# RPL24C – Probable ribosome biogenesis protein RLP24, Arabidopsis thaliana [O22165]

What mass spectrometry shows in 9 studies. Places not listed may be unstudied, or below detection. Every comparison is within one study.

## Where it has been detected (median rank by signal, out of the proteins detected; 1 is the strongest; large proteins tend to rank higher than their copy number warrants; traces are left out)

- mature pollen — no. 730 of 3700 (1 study)
- embryo — no. 1000 of 1900 (1 study)
- whole plant — no. 3800 of 10000 (1 study)
- cultured cells — no. 2300 of 3500 (1 study)
- seedling — no. 4100 of 6100 (1 study)

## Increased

- Arabidopsis thaliana suspension cell cultures | phosphate vs phosphate-starved | 4.6× (n=4)
- Arabidopsis thaliana suspension cell cultures | phosphite vs phosphate-starved | 2.5× (n=4)
- Arabidopsis thaliana suspension cell cultures | phosphate vs phosphite | 1.8× (n=4)

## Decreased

- Arabidopsis thaliana cell suspension cultures | light-grown vs dark-grown | 1.7× (n=4)
- Arabidopsis thaliana plants | carbon starvation vs control with carbon, in atg7 knockout | quantified only in atg7 control (n=4)

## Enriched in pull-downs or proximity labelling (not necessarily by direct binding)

- anti-GFP pull-downs from nuclear extracts of induced inflorescences of Arabidopsis thaliana pSPL:SPL-GFP pAP1:AP1-GR ap1 cal plants at 9 days after induction vs nuclear extracts of induced inflorescences of Arabidopsis thaliana pSPL:SPL-GFP pAP1:AP1-GR ap1 cal plants at 9 days after induction | SPL-GFP anti-GFP pull-down vs input | 14× (n=4)
- streptavidin pull-downs from 7-day-old Arabidopsis thaliana seedlings expressing TurboID-Venus-ROP6 vs streptavidin pull-downs from 7-day-old Arabidopsis thaliana seedlings expressing TurboID-YFP | TurboID-ROP6 pull-down vs TurboID-YFP alone, both mock-treated | quantified only in ROP6 mock (n=3)
- streptavidin pull-downs from 7-day-old Arabidopsis thaliana seedlings expressing TurboID-Venus-ROP6 vs streptavidin pull-downs from 7-day-old Arabidopsis thaliana seedlings expressing TurboID-YFP | TurboID-ROP6 pull-down vs TurboID-YFP alone, both IAA-treated | quantified only in ROP6 IAA (n=3)